nqrC (Na(+)-translocating NADH-quinone reductase subunit C) in Bacteroides thetaiotaomicron [Q8A8K9]

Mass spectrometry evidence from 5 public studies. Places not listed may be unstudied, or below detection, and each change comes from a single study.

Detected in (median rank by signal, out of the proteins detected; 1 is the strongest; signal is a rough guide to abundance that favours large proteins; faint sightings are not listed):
  cultured cells	#390 of 1900 (4 studies, 170 to 960)
  cultured cells (Bacteroides thetaiotaomicron with Agathobacter rectalis)	#560 of 2000 (1 study)

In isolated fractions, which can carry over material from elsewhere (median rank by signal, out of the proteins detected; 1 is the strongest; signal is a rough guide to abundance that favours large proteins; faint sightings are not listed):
  cultured cells, membranes	#77 of 3200 (1 study)

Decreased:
  Bacteroides thetaiotaomicron VPI-5482 cultures in minimal medium | egg-white protein vs glucose as sole carbon source | 2.3x (n=3)
  Bacteroides thetaiotaomicron VPI-5482 cultures in minimal medium | mucin vs glucose as sole carbon source | 2.2x (n=3)
  Bacteroides thetaiotaomicron VPI-5482 cultures in minimal medium | soy protein vs glucose as sole carbon source | 1.8x (n=3)